**Acetyl-CoA carboxylase, biotin carboxylase (accC-2) in Pseudomonas putida**

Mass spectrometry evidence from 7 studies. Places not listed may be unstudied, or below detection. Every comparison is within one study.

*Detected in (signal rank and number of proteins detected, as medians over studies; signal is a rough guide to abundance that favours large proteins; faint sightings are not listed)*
cultured cells [rank 100 of 1800 (7 studies, 65 to 520)]

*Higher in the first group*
CRISPRi of PP_0813, PP_1769, PP_4189 vs control strain, in Pseudomonas putida KT2440 isoprenol-producing CRISPRi strains: 2.1× (n=3)

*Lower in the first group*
acetate vs glucose as carbon source, in Pseudomonas putida KT2440 wild-type strain cultures: 2.2× (n=3)
evolved strain LSM1 vs parental strain JE3692, both in high sugar mixture medium, in cells of engineered Pseudomonas putida KT2440 strains: 1.9× (n=4)
high sugar mixture vs glucose minimal medium, evolved strain LSM1, in cells of engineered Pseudomonas putida KT2440 strains: 1.9× (n=4)
CRISPRi of PP_0812, PP_4189 vs control strain, in Pseudomonas putida KT2440 isoprenol-producing CRISPRi strains: 1.6× (n=3)